# XP_020946209.1, collagen alpha-1(XIV) chain isoform X4 in Sus scrofa

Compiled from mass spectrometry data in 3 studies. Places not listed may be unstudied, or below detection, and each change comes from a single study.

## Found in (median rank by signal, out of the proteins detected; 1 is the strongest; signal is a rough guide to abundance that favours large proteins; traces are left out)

biceps femoris muscle  #110 of 910 (1 study)
triceps brachii muscle  #180 of 950 (1 study)
heart  #1100 of 1700 (1 study)
muscle satellite cells  #1600 of 2700 (1 study)